## Homo sapiens Small nuclear ribonucleoprotein E (SNRPE) (entries 1 to 228 of 915)

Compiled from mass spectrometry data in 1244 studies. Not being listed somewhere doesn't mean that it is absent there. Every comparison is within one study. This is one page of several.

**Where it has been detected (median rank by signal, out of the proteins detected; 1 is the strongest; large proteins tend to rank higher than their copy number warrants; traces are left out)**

- NCI-H660 cells [rank 36 of 9500 (1 study)]
- iPSC-derived endothelial cells [rank 31 of 6700 (1 study)]
- HEK293 Flp-In cells [rank 64 of 8400 (1 study)]
- Flp-In 293 cells [rank 65 of 7700 (1 study)]
- teratoma [rank 47 of 3400 (1 study)]
- MDA-MB-415 cells [rank 58 of 4000 (1 study)]
- colon cancer cells [rank 77 of 6100 (1 study)]
- BEAS-2B cells [rank 88 of 5100 (2 studies, 65 to 110)]
- iPSC-derived cardiomyocyte differentiation culture [rank 84 of 4400 (1 study)]
- HMy2.C1R cells [rank 120 of 7700 (1 study)]
- double-positive cells [rank 110 of 5800 (1 study)]
- HCC1937 cells [rank 97 of 4100 (1 study)]
- IMR-32 cells [rank 91 of 3200 (1 study)]
- EGI-1 cells [rank 120 of 5800 (1 study)]
- diffuse intrinsic pontine glioma cells [rank 84 of 2600 (1 study)]
- neurons [rank 130 of 5800 (1 study)]
- HSC-6 cells [rank 97 of 3200 (1 study)]
- SK-N-BE(2)-C cells [rank 120 of 4700 (1 study)]
- bone marrow plasma cells [rank 120 of 3900 (1 study)]
- endothelial colony forming cells [rank 200 of 8300 (1 study)]
- MEG-01 cells [rank 220 of 7300 (2 studies, 71 to 380)]
- Huh7 xenograft tumor (Homo sapiens with Mus musculus) [rank 180 of 4400 (1 study)]
- LP-1 cells [rank 260 of 8100 (1 study)]
- trophectoderm-like cells [rank 260 of 8600 (1 study)]
- OV231 cells [rank 240 of 7200 (1 study)]
- OPM-2 cells [rank 260 of 8100 (1 study)]
- telencephalic organoids [rank 220 of 5900 (1 study)]
- HMC3 cells [rank 270 of 8100 (2 studies, 140 to 400)]
- CuFi-5 cells [rank 180 of 3700 (1 study)]
- SCC-25 cells [rank 170 of 3300 (1 study)]
- jejunal enteroids [rank 250 of 6700 (1 study)]
- ChiPS4 cells [rank 190 of 3900 (1 study)]
- brain endothelial cells [rank 300 of 8500 (1 study)]
- 143B cells [rank 230 of 4500 (1 study)]
- iPSC-derived midbrain progenitor cells [rank 280 of 6700 (1 study)]
- OV81.2 cells [rank 300 of 7200 (1 study)]
- SW1990 cells [rank 300 of 7000 (1 study)]
- A375R cells [rank 280 of 5600 (1 study)]
- SNU-387 cells [rank 300 of 6300 (2 studies, 290 to 320)]
- CD4+ CAR-T cells [rank 270 of 5100 (1 study)]
- liver endothelial cells [rank 360 of 8400 (1 study)]
- brain organoids (Homo sapiens with Oropouche virus) [rank 300 of 5200 (1 study)]
- DU145 cells [rank 330 of 6200 (2 studies, 260 to 400)]
- H441 cells [rank 370 of 7600 (3 studies, 300 to 1500)]
- MV4-11 cells [rank 340 of 6300 (6 studies, 100 to 1400)]
- cardiac endothelial cells [rank 390 of 8400 (1 study)]
- amniotic fluid cells [rank 220 of 2700 (1 study)]
- kidney endothelial cells [rank 400 of 8500 (1 study)]
- articular chondrocytes [rank 370 of 7200 (1 study)]
- prostate cancer cells [rank 360 of 7100 (3 studies, 260 to 1300)]
- PEO1 cells [rank 340 of 6300 (1 study)]
- Huh7 cells (Homo sapiens with Dengue virus) [rank 190 of 1800 (1 study)]
- intestinal organoid monolayers (Homo sapiens with microbial community) [rank 350 of 6300 (1 study)]
- skin tumor [rank 260 of 3500 (2 studies, 220 to 310)]
- iPSC-derived dopaminergic neurons [rank 420 of 8800 (1 study)]
- iPSC-derived neurons [rank 370 of 6800 (6 studies, 110 to 1400)]
- hematopoietic stem cells [rank 270 of 3500 (1 study)]
- MFM223 and MDA-MB-231 cells [rank 380 of 6900 (1 study)]
- blood outgrowth endothelial cells [rank 430 of 8300 (1 study)]
- HUVEC [rank 380 of 6500 (5 studies, 28 to 2400)]
- HMEC-1 cells [rank 280 of 3300 (1 study)]
- lung endothelial cells [rank 440 of 8500 (1 study)]
- CD8+ T cells [rank 260 of 2800 (2 studies, 66 to 460)]
- T-REx-293 cells [rank 420 of 7100 (2 studies, 240 to 600)]
- kidney organoids [rank 310 of 3800 (2 studies, 180 to 450)]
- LNCaP cells [rank 420 of 6300 (5 studies, 77 to 2000)]
- hepatocyte-like cells [rank 300 of 3300 (1 study)]
- glioma stem cells [rank 450 of 7000 (3 studies, 420 to 6200)]
- hepatic progenitor cells [rank 310 of 3400 (1 study)]
- stratum corneum [rank 320 of 3500 (1 study)]
- melanoma tumor [rank 280 of 2700 (1 study)]
- IMR-90 cells [rank 480 of 7500 (1 study)]
- dentate gyrus [rank 390 of 4900 (1 study)]
- JHOC-5 cells [rank 470 of 6900 (2 studies, 81 to 850)]
- QBI-293 cells [rank 470 of 7000 (1 study)]
- Flp-In T-REx 293 cells [rank 520 of 8300 (1 study)]
- HT-29 cells [rank 510 of 7500 (5 studies, 250 to 1700)]
- liver sinusoidal endothelial cells [rank 490 of 6800 (1 study)]
- cultured cancer cells [rank 540 of 8300 (1 study)]
- mobilized peripheral blood CD34+ cells [rank 550 of 8300 (1 study)]
- choroid plexus organoids [rank 500 of 6300 (1 study)]
- CD4+ T cells [rank 450 of 5200 (4 studies, 89 to 610)]
- LGG275 astrocytoma cells [rank 460 of 5300 (1 study)]
- adipose-derived stem cells [rank 350 of 3100 (1 study)]
- tonsil [rank 450 of 5000 (1 study)]
- AC16 cells [rank 520 of 6500 (2 studies, 360 to 680)]
- jejunal mucosa [rank 520 of 6400 (1 study)]
- patient-derived glioblastoma cells [rank 420 of 4100 (1 study)]
- SW1463 cells [rank 610 of 8600 (1 study)]
- peripheral blood AML blasts [rank 490 of 5500 (1 study)]
- lung adenocarcinoma cells [rank 560 of 7100 (2 studies, 230 to 890)]
- WaGa cells (Homo sapiens with Merkel cell polyomavirus) [rank 430 of 4200 (1 study)]
- MelJuSo cells [rank 480 of 5000 (2 studies, 180 to 770)]
- pluripotent stem cells [rank 500 of 5600 (1 study)]
- hESC-derived organoids [rank 580 of 7200 (1 study)]
- OVCAR-3 cells [rank 590 of 7300 (3 studies, 290 to 780)]
- exocrine pancreas [rank 560 of 6700 (1 study)]
- bone marrow mesenchymal progenitor cells [rank 410 of 3500 (1 study)]
- MD55A3 cells [rank 620 of 7700 (1 study)]
- A2780 cells [rank 550 of 6100 (4 studies, 470 to 1100)]
- peripheral blood leukemia cells [rank 530 of 5600 (3 studies, 470 to 670)]
- HT-1080 cells [rank 500 of 5000 (5 studies, 250 to 1800)]
- blastocyst [rank 550 of 5800 (1 study)]
- HK-2 cells [rank 490 of 4600 (2 studies, 340 to 640)]
- intracellular in epithelial cells (Pseudomonas aeruginosa with Homo sapiens) [rank 470 of 4200 (1 study)]
- HAP1 cells [rank 590 of 6700 (10 studies, middle half 240 to 1000)]
- pancreatic islets [rank 610 of 6900 (1 study)]
- T47D cells [rank 480 of 4300 (8 studies, middle half 260 to 1600)]
- bronchoalveolar lavage fluid [rank 510 of 4600 (1 study)]
- leukemic stem/progenitor cells [rank 670 of 7800 (1 study)]
- vertebral bone marrow [rank 210 of 760 (1 study)]
- skin organoid epidermis [rank 640 of 7100 (1 study)]
- OVCAR-8 cells [rank 490 of 4100 (2 studies, 360 to 620)]
- glioblastoma primary cells [rank 440 of 3200 (1 study)]
- A375 cells [rank 590 of 5800 (15 studies, middle half 430 to 800)]
- HEK293T cells [rank 570 of 5400 (42 studies, middle half 270 to 1100)]
- VCaP cells [rank 620 of 6300 (2 studies, 400 to 840)]
- SK-MEL-239 cells [rank 540 of 4700 (1 study)]
- SK-N-BE(2) cells [rank 640 of 6600 (2 studies, 180 to 1100)]
- anterior lens capsule [rank 590 of 5500 (1 study)]
- N/TERT-1 keratinocytes [rank 660 of 6900 (1 study)]
- Huh7 cells (Homo sapiens with Zika virus) [rank 340 of 1800 (1 study)]
- Burkitt lymphoma tumor [rank 560 of 4900 (1 study)]
- ventricular zone [rank 410 of 2600 (1 study)]
- imBMEP-A cells [rank 480 of 3500 (1 study)]
- epithelial cells [rank 440 of 2900 (1 study)]
- induced pluripotent stem cells [rank 710 of 7500 (18 studies, middle half 380 to 1600)]
- MCF-7 cells [rank 550 of 4600 (33 studies, middle half 280 to 1600)]
- ovary [rank 500 of 3600 (2 studies, 380 to 630)]
- MKL-1 cells (Homo sapiens with Merkel cell polyomavirus) [rank 530 of 3900 (1 study)]
- lung alveoli [rank 350 of 1700 (1 study)]
- jejunal enterocytes [rank 670 of 6200 (1 study)]
- circulating osteoprogenitor cells [rank 460 of 2900 (1 study)]
- umbilical vein endothelial cells [rank 660 of 5900 (3 studies, 170 to 2300)]
- Huh7 cells [rank 740 of 7200 (11 studies, middle half 380 to 3200)]
- iPSC-derived astrocytes [rank 730 of 6800 (4 studies, 320 to 4300)]
- cardiac organoids [rank 640 of 5200 (2 studies, 460 to 820)]
- iPSC-derived neural stem cells (Homo sapiens with Dengue virus) [rank 340 of 1500 (1 study)]
- epidermis of skin equivalent [rank 540 of 3700 (1 study)]
- SH-SY5Y cells [rank 760 of 7100 (15 studies, middle half 450 to 1800)]
- transplanted colon organoids [rank 620 of 4700 (1 study)]
- small intestine epithelium [rank 270 of 890 (1 study)]
- cortical plate [rank 460 of 2600 (1 study)]
- neural progenitor cells [rank 690 of 5700 (5 studies, 83 to 910)]
- PC-3 cells [rank 750 of 6600 (8 studies, middle half 440 to 1100)]
- HEL cells [rank 680 of 5500 (1 study)]
- Merkel cell carcinoma xenograft tumor (Homo sapiens with Mus musculus) [rank 950 of 11000 (1 study)]
- SaOS-2 cells [rank 680 of 5400 (2 studies, 52 to 1300)]
- H460 cells [rank 510 of 3000 (1 study)]
- SUP-T1 cells [rank 490 of 2700 (2 studies, 290 to 690)]
- pancreatic cancer cells [rank 740 of 6300 (3 studies, 650 to 1200)]
- colon organoids [rank 650 of 4800 (2 studies, 590 to 720)]
- myotubes [rank 470 of 2500 (3 studies, 380 to 1100)]
- HEK293 cells [rank 700 of 5500 (51 studies, middle half 320 to 1400)]
- iPSC-derived neural stem cells [rank 370 of 1500 (1 study)]
- AMO-1 cells [rank 590 of 3900 (2 studies, 290 to 900)]
- patient-derived tumoroids [rank 780 of 6600 (1 study)]
- Panc-1 cells [rank 740 of 5900 (6 studies, 330 to 3800)]
- bone marrow [rank 590 of 3800 (2 studies, 490 to 690)]
- menstrual blood-derived mesenchymal stem cells [rank 340 of 1300 (1 study)]
- RD cells [rank 840 of 7700 (2 studies, 690 to 990)]
- H1688 cells [rank 460 of 2200 (1 study)]
- Jurkat cells [rank 770 of 6200 (17 studies, middle half 610 to 1400)]
- AML cells [rank 760 of 5800 (4 studies, 310 to 2000)]
- NCI-H292 cells [rank 450 of 2000 (1 study)]
- Huh7 cells (Homo sapiens with Poliovirus) [rank 420 of 1800 (1 study)]
- oral squamous cell carcinoma [rank 680 of 4600 (1 study)]
- 1411H cells [rank 460 of 2100 (1 study)]
- intestinal epithelial cell monolayers [rank 750 of 5500 (1 study)]
- PeTa cells [rank 620 of 3700 (1 study)]
- PSN1 cells [rank 980 of 8900 (1 study)]
- HaCaT cells [rank 660 of 3900 (7 studies, 370 to 2600)]
- BE(2)-C cells [rank 770 of 5400 (2 studies, 670 to 880)]
- H4 cells [rank 750 of 5100 (1 study)]
- aortic endothelial cells [rank 820 of 6100 (2 studies, 340 to 1300)]
- pancreatic duct-like organoids [rank 760 of 5200 (2 studies, 460 to 1100)]
- coronary artery endothelial cells [rank 590 of 3100 (3 studies, 330 to 1600)]
- temporal cortex [rank 780 of 5300 (1 study)]
- SeAx cells [rank 630 of 3500 (1 study)]
- hepatic stellate cells [rank 870 of 6400 (1 study)]
- primary hepatocytes [rank 800 of 5400 (2 studies, 350 to 1200)]
- RCC4 cells [rank 870 of 6300 (1 study)]
- SUM159PT cells [rank 820 of 5600 (6 studies, 120 to 4600)]
- breast tumor [rank 660 of 3700 (8 studies, middle half 510 to 880)]
- OE33 cells [rank 750 of 4600 (2 studies, 670 to 820)]
- AML blasts [rank 840 of 5800 (2 studies, 580 to 1100)]
- cholangiocytes [rank 960 of 7500 (1 study)]
- MOLM-13 cells [rank 970 of 7600 (2 studies, 500 to 1400)]
- tumor-associated macrophages [rank 760 of 4700 (2 studies, 390 to 1100)]
- IGROV1 cells [rank 800 of 5200 (1 study)]
- CD34+ bone marrow cells [rank 720 of 4100 (1 study)]
- stem cell-derived islets [rank 770 of 4700 (1 study)]
- HEK293T cells (Homo sapiens with Severe acute respiratory syndrome coronavirus 2) [rank 810 of 5200 (1 study)]
- COR-L24 cells [rank 1000 of 8500 (1 study)]
- iPSC-derived cardiomyocytes [rank 760 of 4600 (8 studies, middle half 670 to 1200)]
- HepG2 cells [rank 890 of 6200 (19 studies, middle half 440 to 1800)]
- MO3.13 cells [rank 500 of 2000 (3 studies, 480 to 830)]
- tumor pericytes [rank 860 of 5600 (1 study)]
- iPSC-derived neural stem cells (Homo sapiens with Zika virus) [rank 440 of 1500 (1 study)]
- glioblastoma cells [rank 820 of 5000 (6 studies, 200 to 4300)]
- Huh-7 Lunet cells [rank 600 of 2700 (1 study)]
- organotypic epidermis [rank 950 of 6700 (1 study)]
- T cells [rank 730 of 3900 (6 studies, 180 to 1100)]
- fibroblasts [rank 810 of 4700 (4 studies, 210 to 1100)]
- OVSAHO cells [rank 840 of 5000 (1 study)]
- dermal fibroblasts [rank 900 of 5700 (8 studies, middle half 740 to 1400)]
- ES-2 cells [rank 830 of 4800 (1 study)]
- NCI-H23 cells [rank 880 of 5400 (2 studies, 750 to 1000)]
- liver metastasis [rank 1000 of 7000 (1 study)]
- lymph node [rank 540 of 2000 (1 study)]
- BT-474 cells [rank 920 of 5800 (4 studies, 440 to 2100)]
- H4 neuroglioma cells [rank 710 of 3500 (1 study)]
- MM.1S cells [rank 910 of 5600 (8 studies, middle half 440 to 1500)]
- A673 cells [rank 930 of 5900 (2 studies, 380 to 1500)]
- MDA-MB-436 cells [rank 490 of 1600 (1 study)]
- brainstem organoids [rank 670 of 3000 (1 study)]
- blood neutrophils [rank 760 of 3900 (8 studies, middle half 590 to 960)]
- lung airway cells [rank 470 of 1500 (1 study)]
- PNT1A cells [rank 890 of 5300 (1 study)]
- iPSC-derived microglia [rank 990 of 6500 (3 studies, 750 to 1800)]
- colorectal adenoma [rank 900 of 5200 (2 studies, 740 to 1100)]
- glioblastoma stem cells [rank 670 of 2900 (2 studies, 640 to 710)]
- HPB-ALL cells [rank 710 of 3200 (1 study)]
- A549-ACE2 cells [rank 930 of 5400 (2 studies, 550 to 1300)]
- iPSC-derived skeletal muscle cells [rank 430 of 1200 (1 study)]
- CD8+ CAR-T cells [rank 1000 of 6400 (1 study)]
- CCRF-CEM cells [rank 770 of 3600 (1 study)]
- frontal lobe [rank 700 of 3000 (1 study)]